## TRAC (T cell receptor alpha chain constant), Homo sapiens

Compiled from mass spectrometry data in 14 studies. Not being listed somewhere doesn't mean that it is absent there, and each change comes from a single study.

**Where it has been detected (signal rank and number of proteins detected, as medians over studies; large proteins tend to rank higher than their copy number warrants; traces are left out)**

• CD8+ CAR-T cells | #800 of 6400 (1 study)
• CD4+ CAR-T cells | #750 of 5100 (1 study)
• T cells | #1000 of 4000 (3 studies, 770 to 1600)
• CD4+ T cells | #2400 of 7700 (2 studies, 1800 to 2900)
• Jurkat cells | #3200 of 6800 (3 studies, 2400 to 3800)
• CD4+CCR6- T cells | #3000 of 5000 (1 study)
• naive T cells | #3600 of 5400 (1 study)
• memory T cells | #3800 of 5500 (1 study)

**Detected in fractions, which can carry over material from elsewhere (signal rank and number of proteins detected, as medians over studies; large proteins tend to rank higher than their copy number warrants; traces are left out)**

• Jurkat cells, extracellular vesicles | #400 of 3600 (1 study)

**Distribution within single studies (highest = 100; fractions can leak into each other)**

• MOLT-16 cells 100, COG-LL-317 cells 76, MOLT-17 cells 70, TALL-104 cells 70, down to COG-LL-394h cells 1

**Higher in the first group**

• human Jurkat T cells; activation for 6 h vs unstimulated: 3.4× (n=3)
• human Jurkat T cells; activation for 18 h vs unstimulated: 5.5× (n=3)

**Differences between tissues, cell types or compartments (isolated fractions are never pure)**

• Homo sapiens CD4+ T cells; membrane/organelle fraction vs cytosol, resting cells: 1.7× higher (n=3)